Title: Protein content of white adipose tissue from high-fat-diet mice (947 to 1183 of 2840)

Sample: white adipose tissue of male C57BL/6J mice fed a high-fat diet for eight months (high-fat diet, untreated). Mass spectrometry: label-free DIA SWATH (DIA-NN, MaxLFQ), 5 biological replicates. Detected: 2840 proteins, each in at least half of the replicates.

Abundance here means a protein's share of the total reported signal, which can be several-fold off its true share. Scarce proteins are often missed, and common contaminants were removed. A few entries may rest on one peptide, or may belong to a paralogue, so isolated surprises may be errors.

947. Tanc2 (Protein TANC2) [A2A690] — 140 ppm
948. H2-D1 — 140 ppm
949. Cops8 (COP9 signalosome complex subunit 8) [Q8VBV7] — 140 ppm
950. Ddx1 (ATP-dependent RNA helicase DDX1) [Q91VR5] — 140 ppm
951. Nit2 (Omega-amidase NIT2) [Q9JHW2] — 140 ppm
952. Ddx49 (Probable ATP-dependent RNA helicase DDX49) [Q4FZF3] — 140 ppm, found in 4 of 5
953. Mat2b (Methionine adenosyltransferase 2 subunit beta) [Q99LB6] — 140 ppm
954. Syap1 (Synapse-associated protein 1) [Q9D5V6] — 140 ppm
955. Uap1l1 (UDP-N-acetylhexosamine pyrophosphorylase-like protein 1) [Q3TW96] — 140 ppm
956. Psmb3 (Proteasome subunit beta type-3) [Q9R1P1] — 140 ppm
957. Rab14 (Ras-related protein Rab-14) [Q91V41] — 140 ppm
958. Eif5a (Eukaryotic translation initiation factor 5A-1) [P63242] — 140 ppm
959. Rpl35 (Large ribosomal subunit protein uL29) [Q6ZWV7] — 130 ppm
960. Agpat2 (1-acyl-sn-glycerol-3-phosphate acyltransferase beta) [Q8K3K7] — 130 ppm
961. Lamtor2 (Ragulator complex protein LAMTOR2) [Q9JHS3] — 130 ppm
962. Akr1e2 (1,5-anhydro-D-fructose reductase) [Q9DCT1] — 130 ppm
963. Mgst1 (Microsomal glutathione S-transferase 1) [Q91VS7] — 130 ppm
964. Lin7c (Protein lin-7 homolog C) [O88952] — 130 ppm
965. Eif4a3 (Eukaryotic initiation factor 4A-III) [Q91VC3] — 130 ppm
966. Suclg2 (Succinate--CoA ligase [GDP-forming] subunit beta, mitochondrial) [Q9Z2I8] — 130 ppm
967. Ambp (Protein AMBP) [Q07456] — 130 ppm
968. Dnajc7 (DnaJ homolog subfamily C member 7) [Q9QYI3] — 130 ppm
969. Trappc3 (Trafficking protein particle complex subunit 3) [O55013] — 130 ppm
970. Acp5 (Tartrate-resistant acid phosphatase type 5) [Q05117] — 130 ppm
971. Lzic (Protein LZIC) [Q8K3C3] — 130 ppm
972. Nsd2 (Histone-lysine N-methyltransferase NSD2) [Q8BVE8] — 130 ppm
973. Fkbp9 (Peptidyl-prolyl cis-trans isomerase FKBP9) [Q9Z247] — 130 ppm
974. Gnai1 (Guanine nucleotide-binding protein G(i) subunit alpha-1) [B2RSH2] — 130 ppm
975. Cd2ap (CD2-associated protein) [Q9JLQ0] — 130 ppm
976. Vps35 (Vacuolar protein sorting-associated protein 35) [Q9EQH3] — 130 ppm
977. Itih5 (Inter-alpha-trypsin inhibitor heavy chain H5) [Q8BJD1] — 130 ppm
978. Cast (Calpastatin) [P51125] — 130 ppm
979. Srsf1 (Serine/arginine-rich splicing factor 1) [Q6PDM2] — 130 ppm
980. Tom1l2 (TOM1-like protein 2) [Q5SRX1] — 130 ppm
981. Selenop (Selenoprotein P) [P70274] — 130 ppm
982. Dnm2 (Dynamin-2) [P39054] — 130 ppm
983. Cpa3 (Mast cell carboxypeptidase A) [P15089] — 130 ppm
984. Anpep (Aminopeptidase N) [P97449] — 130 ppm
985. Hspa2 (Heat shock-related 70 kDa protein 2) [P17156] — 130 ppm
986. Dctn3 (Dynactin subunit 3) [Q9Z0Y1] — 130 ppm
987. Pitrm1 (Presequence protease, mitochondrial) [Q8K411] — 130 ppm
988. Gfus (GDP-L-fucose synthase) [P23591] — 130 ppm
989. Uqcr10 (Cytochrome b-c1 complex subunit 9) [Q8R1I1] — 130 ppm
990. Rbpms (RNA-binding protein with multiple splicing) [Q9WVB0] — 130 ppm
991. Rabif (Guanine nucleotide exchange factor MSS4) [Q91X96] — 130 ppm
992. Jchain (Immunoglobulin J chain) [P01592] — 130 ppm
993. Agt (Angiotensinogen) [P11859] — 130 ppm
994. Dnaja1 (DnaJ homolog subfamily A member 1) [P63037] — 130 ppm
995. Tgm4 (Protein-glutamine gamma-glutamyltransferase 4) [Q8BZH1] — 130 ppm, found in 4 of 5
996. Psmb2 (Proteasome subunit beta type-2) [Q9R1P3] — 130 ppm
997. Naxd (ATP-dependent (S)-NAD(P)H-hydrate dehydratase) [Q9CZ42] — 130 ppm
998. Nedd4l (E3 ubiquitin-protein ligase NEDD4-like) [Q8CFI0] — 130 ppm
999. Cnbp (CCHC-type zinc finger nucleic acid binding protein) [P53996] — 130 ppm
1000. Itih2 (Inter-alpha-trypsin inhibitor heavy chain H2) [Q61703] — 130 ppm
1001. Txnrd1 (Thioredoxin reductase 1, cytoplasmic) [Q9JMH6] — 130 ppm
1002. Fmod (Fibromodulin) [P50608] — 130 ppm
1003. Parva (Alpha-parvin) [Q9EPC1] — 130 ppm
1004. Wasf2 (Actin-binding protein WASF2) [Q8BH43] — 130 ppm
1005. Clic4 (Chloride intracellular channel protein 4) [Q9QYB1] — 130 ppm
1006. Sh3glb1 (Endophilin-B1) [Q9JK48] — 130 ppm
1007. Inmt (Indolethylamine N-methyltransferase) [P40936] — 130 ppm
1008. Grb2 (Growth factor receptor-bound protein 2) [Q60631] — 130 ppm
1009. Tpr (Nucleoprotein TPR) [F6ZDS4] — 130 ppm
1010. Pfdn6 (Prefoldin subunit 6) [Q03958] — 130 ppm
1011. Pglyrp2 (N-acetylmuramoyl-L-alanine amidase) [Q8VCS0] — 130 ppm
1012. Gart (Trifunctional purine biosynthetic protein adenosine-3) [Q64737] — 130 ppm
1013. Ifi35 (Interferon-induced 35 kDa protein homolog) [Q9D8C4] — 130 ppm
1014. Echdc2 (Enoyl-CoA hydratase domain-containing protein 2, mitochondrial) [Q3TLP5] — 130 ppm
1015. Tbcb (Tubulin-folding cofactor B) [Q9D1E6] — 130 ppm
1016. Dnaja3 (DnaJ homolog subfamily A member 3, mitochondrial) [Q99M87] — 130 ppm
1017. Gars1 (Glycine--tRNA ligase) [Q9CZD3] — 130 ppm
1018. Glb1 (Beta-galactosidase) [P23780] — 130 ppm
1019. Nap1l4 (Nucleosome assembly protein 1-like 4) [Q78ZA7] — 130 ppm
1020. Pfas (Phosphoribosylformylglycinamidine synthase) [Q5SUR0] — 130 ppm
1021. Acad8 (Isobutyryl-CoA dehydrogenase, mitochondrial) [Q9D7B6] — 130 ppm
1022. Denr (Density-regulated protein) [Q9CQJ6] — 130 ppm
1023. Lsm7 (U6 snRNA-associated Sm-like protein LSm7) [Q9CQQ8] — 130 ppm
1024. Ppid (Peptidyl-prolyl cis-trans isomerase D) [Q9CR16] — 130 ppm
1025. Pnpla2 (Patatin-like phospholipase domain-containing protein 2) [Q8BJ56] — 130 ppm
1026. Gsr (Glutathione reductase, mitochondrial) [P47791] — 120 ppm
1027. Ltbp4 (Latent-transforming growth factor beta-binding protein 4) [Q8K4G1] — 120 ppm
1028. Dag1 (Dystroglycan 1) [Q62165] — 120 ppm
1029. Slc3a2 (Amino acid transporter heavy chain SLC3A2) [P10852] — 120 ppm
1030. Pdcd5 (Programmed cell death protein 5) [P56812] — 120 ppm
1031. Ndrg2 (Protein NDRG2) [Q9QYG0] — 120 ppm
1032. Trim28 (Transcription intermediary factor 1-beta) [Q62318] — 120 ppm
1033. H2-K1 — 120 ppm
1034. Ppm1a (Protein phosphatase 1A) [P49443] — 120 ppm
1035. Naxe (NAD(P)H-hydrate epimerase) [Q8K4Z3] — 120 ppm
1036. Myo1d (Unconventional myosin-Id) [Q5SYD0] — 120 ppm
1037. Ndufa7 (NADH dehydrogenase [ubiquinone] 1 alpha subcomplex subunit 7) [Q9Z1P6] — 120 ppm
1038. Celf2 (CUGBP Elav-like family member 2) [Q9Z0H4] — 120 ppm
1039. Eftud2 (116 kDa U5 small nuclear ribonucleoprotein component) [O08810] — 120 ppm
1040. Cd93 (Complement component C1q receptor) [O89103] — 120 ppm
1041. Mrpl12 (Large ribosomal subunit protein bL12m) [Q9DB15] — 120 ppm
1042. Camk2d (Calcium/calmodulin-dependent protein kinase type II subunit delta) [Q6PHZ2] — 120 ppm
1043. Ubqln1 (Ubiquilin-1) [Q8R317] — 120 ppm
1044. Hsd17b12 (Very-long-chain 3-oxoacyl-CoA reductase) [O70503] — 120 ppm
1045. Sec13 (Protein SEC13 homolog) [Q9D1M0] — 120 ppm
1046. Cd34 (Hematopoietic progenitor cell antigen CD34) [Q64314] — 120 ppm
1047. Nefm (Neurofilament medium polypeptide) [P08553] — 120 ppm, found in 4 of 5
1048. Ap2m1 (AP-2 complex subunit mu) [P84091] — 120 ppm
1049. Tuba4a (Tubulin alpha-4A chain) [P68368] — 120 ppm
1050. Pck1 (Phosphoenolpyruvate carboxykinase, cytosolic [GTP]) [Q9Z2V4] — 120 ppm
1051. Czib (CXXC motif containing zinc binding protein) [Q8BHG2] — 120 ppm
1052. Necap2 (Adaptin ear-binding coat-associated protein 2) [Q9D1J1] — 120 ppm
1053. Rpl14 (Large ribosomal subunit protein eL14) [Q9CR57] — 120 ppm
1054. Psmd11 (26S proteasome non-ATPase regulatory subunit 11) [Q8BG32] — 120 ppm
1055. Fubp1 (Far upstream element-binding protein 1) [Q91WJ8] — 120 ppm
1056. Ddx17 (Probable ATP-dependent RNA helicase DDX17) [Q501J6] — 120 ppm
1057. Ptpa (Serine/threonine-protein phosphatase 2A activator) [P58389] — 120 ppm
1058. Plpbp (Pyridoxal phosphate homeostasis protein) [Q9Z2Y8] — 120 ppm
1059. Ctbp1 (C-terminal-binding protein 1) [O88712] — 120 ppm
1060. Lman2 (Vesicular integral-membrane protein VIP36) [Q9DBH5] — 120 ppm
1061. Rpl7a (Large ribosomal subunit protein eL8) [P12970] — 120 ppm
1062. Psmd9 (26S proteasome non-ATPase regulatory subunit 9) [Q9CR00] — 120 ppm
1063. Cryz (Quinone oxidoreductase) [P47199] — 120 ppm
1064. Septin8 (Septin-8) [Q8CHH9] — 120 ppm
1065. Hdgf (Hepatoma-derived growth factor) [P51859] — 120 ppm
1066. Crat (Carnitine O-acetyltransferase) [P47934] — 120 ppm
1067. Cyp2e1 (Cytochrome P450 2E1) [Q05421] — 120 ppm
1068. Rpn1 (Dolichyl-diphosphooligosaccharide--protein glycosyltransferase subunit 1) [Q91YQ5] — 120 ppm
1069. Tppp3 (Tubulin polymerization-promoting protein family member 3) [Q9CRB6] — 120 ppm
1070. Kctd12 (BTB/POZ domain-containing protein KCTD12) [Q6WVG3] — 120 ppm
1071. Tars1 (Threonine--tRNA ligase 1, cytoplasmic) [Q9D0R2] — 120 ppm
1072. Pcbd1 (Pterin-4-alpha-carbinolamine dehydratase) [P61458] — 120 ppm
1073. Ezr (Ezrin) [P26040] — 120 ppm
1074. Aacs (Acetoacetyl-CoA synthetase) [Q9D2R0] — 120 ppm
1075. Pls3 (Plastin-3) [Q99K51] — 120 ppm
1076. Galm (Galactose mutarotase) [Q8K157] — 120 ppm
1077. Dnajb4 (DnaJ homolog subfamily B member 4) [Q9D832] — 120 ppm
1078. Gng12 (Guanine nucleotide-binding protein G(I)/G(S)/G(O) subunit gamma-12) [Q9DAS9] — 120 ppm
1079. G3bp1 (Ras GTPase-activating protein-binding protein 1) [P97855] — 120 ppm
1080. Hcls1 (Hematopoietic lineage cell-specific protein) [P49710] — 120 ppm
1081. Sorbs2 (Sorbin and SH3 domain-containing protein 2) [Q3UTJ2] — 120 ppm
1082. Hspa1l (Heat shock 70 kDa protein 1-like) [P16627] — 120 ppm
1083. Sardh (Sarcosine dehydrogenase, mitochondrial) [Q99LB7] — 120 ppm
1084. Gpd1l (Glycerol-3-phosphate dehydrogenase 1-like protein) [Q3ULJ0] — 120 ppm
1085. Caprin1 (Caprin-1) [Q60865] — 120 ppm
1086. Rpl7 (Large ribosomal subunit protein uL30) [P14148] — 120 ppm
1087. Nenf (Neudesin) [Q9CQ45] — 120 ppm
1088. Cox7a2 (Cytochrome c oxidase subunit 7A2, mitochondrial) [P48771] — 120 ppm
1089. Mylpf — 120 ppm
1090. Cmpk2 (UMP-CMP kinase 2, mitochondrial) [Q3U5Q7] — 120 ppm
1091. Gnai2 (Guanine nucleotide-binding protein G(i) subunit alpha-2) [P08752] — 120 ppm
1092. Igkv7-33 (Ig kappa chain V-I region S107A) [P01632] — 110 ppm
1093. Cspg4 (Chondroitin sulfate proteoglycan 4) [Q8VHY0] — 110 ppm
1094. Zpr1 (Zinc finger protein ZPR1) [Q62384] — 110 ppm
1095. Pea15 (Astrocytic phosphoprotein PEA-15) [Q62048] — 110 ppm
1096. Cox7c (Cytochrome c oxidase subunit 7C, mitochondrial) [P17665] — 110 ppm
1097. Rab1b (Ras-related protein Rab-1B) [Q9D1G1] — 110 ppm
1098. Lgals7 (Galectin-7) [O54974] — 110 ppm
1099. Ctbp2 (C-terminal-binding protein 2) [P56546] — 110 ppm
1100. Ctsl (Procathepsin L) [P06797] — 110 ppm
1101. Kpnb1 (Importin subunit beta-1) [P70168] — 110 ppm
1102. Galk1 (Galactokinase) [Q9R0N0] — 110 ppm
1103. Anp32a (Acidic leucine-rich nuclear phosphoprotein 32 family member A) [O35381] — 110 ppm
1104. Nol3 (Nucleolar protein 3) [Q9D1X0] — 110 ppm
1105. Lmnb2 (Lamin-B2) [P21619] — 110 ppm
1106. Rbbp9 (Serine hydrolase RBBP9) [O88851] — 110 ppm
1107. Plin3 (Perilipin-3) [Q9DBG5] — 110 ppm
1108. Pacsin2 (Protein kinase C and casein kinase substrate in neurons protein 2) [Q9WVE8] — 110 ppm
1109. Gpld1 (Phosphatidylinositol-glycan-specific phospholipase D) [O70362] — 110 ppm
1110. Snrpn (Small nuclear ribonucleoprotein-associated protein N) [P63163] — 110 ppm
1111. Zyx (Zyxin) [Q62523] — 110 ppm
1112. Eif4e (Eukaryotic translation initiation factor 4E) [P63073] — 110 ppm
1113. Tubb2a (Tubulin beta-2A chain) [Q7TMM9] — 110 ppm
1114. Snx5 (Sorting nexin-5) [Q9D8U8] — 110 ppm
1115. Rcn1 (Reticulocalbin-1) [Q05186] — 110 ppm
1116. Vdac3 (Non-selective voltage-gated ion channel VDAC3) [Q60931] — 110 ppm
1117. Cnn1 (Calponin-1) [Q08091] — 110 ppm
1118. Smn1 (Survival motor neuron protein) [P97801] — 110 ppm
1119. Pcmt1 (Protein-L-isoaspartate(D-aspartate) O-methyltransferase) [P23506] — 110 ppm
1120. Tmem43 (Transmembrane protein 43) [Q9DBS1] — 110 ppm
1121. Actn1 (Alpha-actinin-1) [Q7TPR4] — 110 ppm
1122. Septin5 (Septin-5) [Q9Z2Q6] — 110 ppm
1123. Rhoa (Transforming protein RhoA) [Q9QUI0] — 110 ppm
1124. Sumo1 (Small ubiquitin-related modifier 1) [P63166] — 110 ppm
1125. Mmab (Corrinoid adenosyltransferase MMAB) [Q9D273] — 110 ppm
1126. Palm (Paralemmin-1) [Q9Z0P4] — 110 ppm
1127. Hcfc1 (Host cell factor 1) [Q61191] — 110 ppm
1128. Upf1 (Regulator of nonsense transcripts 1) [Q9EPU0] — 110 ppm
1129. Bola2 (BolA-like protein 2) [Q8BGS2] — 110 ppm
1130. Eif3i (Eukaryotic translation initiation factor 3 subunit I) [Q9QZD9] — 110 ppm
1131. Klkb1 (Plasma kallikrein) [P26262] — 110 ppm
1132. Htatip2 (Protein HTATIP2) [Q9Z2G9] — 110 ppm
1133. Col12a1 (Collagen alpha-1(XII) chain) [Q60847] — 110 ppm
1134. Phlda3 (Pleckstrin homology-like domain family A member 3) [Q9WV95] — 110 ppm
1135. C4b (Complement C4-B) [P01029] — 110 ppm
1136. Ndufs5 (NADH dehydrogenase [ubiquinone] iron-sulfur protein 5) [Q99LY9] — 110 ppm
1137. Col6a5 (Collagen alpha-5(VI) chain) [A6H584] — 110 ppm
1138. Pgk2 (Phosphoglycerate kinase 2) [P09041] — 110 ppm
1139. Acot9 (Acyl-coenzyme A thioesterase 9, mitochondrial) [Q9R0X4] — 110 ppm
1140. Dpysl4 (Dihydropyrimidinase-related protein 4) [O35098] — 110 ppm
1141. Dnah5 (Dynein axonemal heavy chain 5) [Q8VHE6] — 110 ppm
1142. Timm9 (Mitochondrial import inner membrane translocase subunit Tim9) [Q9WV98] — 110 ppm
1143. Gcdh (Glutaryl-CoA dehydrogenase, mitochondrial) [Q60759] — 110 ppm
1144. Pin4 (Peptidyl-prolyl cis-trans isomerase NIMA-interacting 4) [Q9CWW6] — 110 ppm
1145. Lrrc47 (Leucine-rich repeat-containing protein 47) [Q505F5] — 110 ppm
1146. Cdh13 (Cadherin-13) [Q9WTR5] — 110 ppm
1147. Nampt (Nicotinamide phosphoribosyltransferase) [Q99KQ4] — 110 ppm
1148. Gm10881 — 110 ppm
1149. Mmut (Methylmalonyl-CoA mutase, mitochondrial) [P16332] — 110 ppm
1150. Cnn3 (Calponin-3) [Q9DAW9] — 110 ppm
1151. Acot13 (Acyl-coenzyme A thioesterase 13) [Q9CQR4] — 110 ppm
1152. Acad10 (Acyl-CoA dehydrogenase family member 10) [Q8K370] — 110 ppm
1153. Col14a1 (Collagen alpha-1(XIV) chain) [Q80X19] — 110 ppm
1154. Etfdh (Electron transfer flavoprotein-ubiquinone oxidoreductase, mitochondrial) [Q921G7] — 110 ppm
1155. C8a (Complement component C8 alpha chain) [Q8K182] — 110 ppm
1156. Arpin (Arpin) [Q9D0A3] — 110 ppm
1157. Cops4 (COP9 signalosome complex subunit 4) [O88544] — 110 ppm
1158. Sgcd (Delta-sarcoglycan) [P82347] — 110 ppm
1159. Ugdh (UDP-glucose 6-dehydrogenase) [O70475] — 110 ppm
1160. Asl (Argininosuccinate lyase) [Q91YI0] — 110 ppm
1161. RTRAF (RNA transcription, translation and transport factor protein) [Q9CQE8] — 110 ppm
1162. Eif3b (Eukaryotic translation initiation factor 3 subunit B) [Q8JZQ9] — 110 ppm
1163. Adprs (ADP-ribosylhydrolase ARH3) [Q8CG72] — 110 ppm
1164. Ube2m (NEDD8-conjugating enzyme Ubc12) [P61082] — 100 ppm
1165. Slc9a3r1 — 100 ppm
1166. Sbds (Ribosome maturation protein SBDS) [P70122] — 100 ppm
1167. Smoc1 (SPARC-related modular calcium-binding protein 1) [Q8BLY1] — 100 ppm
1168. Mocs2 — 100 ppm
1169. Pon2 (Serum paraoxonase/arylesterase 2) [Q62086] — 100 ppm
1170. S100a8 (Protein S100-A8) [P27005] — 100 ppm
1171. Fkbp4 (Peptidyl-prolyl cis-trans isomerase FKBP4) [P30416] — 100 ppm
1172. Hspb8 (Heat shock protein beta-8) [Q9JK92] — 100 ppm
1173. Cd300lg (CMRF35-like molecule 9) [Q1ERP8] — 100 ppm
1174. Mcts1 (Malignant T-cell-amplified sequence 1) [Q9DB27] — 100 ppm
1175. Nudt7 (Peroxisomal coenzyme A diphosphatase NUDT7) [Q99P30] — 100 ppm
1176. Chmp4b (Charged multivesicular body protein 4b) [Q9D8B3] — 100 ppm
1177. Eprs1 (Bifunctional glutamate/proline--tRNA ligase) [Q8CGC7] — 100 ppm
1178. Csde1 (Cold shock domain-containing protein E1) [Q91W50] — 100 ppm
1179. Pabpn1 (Polyadenylate-binding protein 2) [Q8CCS6] — 100 ppm
1180. Lrp2 (Low-density lipoprotein receptor-related protein 2) [A2ARV4] — 100 ppm
1181. Slc25a1 (Tricarboxylate transport protein, mitochondrial) [Q8JZU2] — 100 ppm
1182. Fahd1 (Oxaloacetate tautomerase FAHD1, mitochondrial) [Q8R0F8] — 100 ppm, found in 4 of 5
1183. Fam114a1 (Protein Noxp20) [Q9D281] — 100 ppm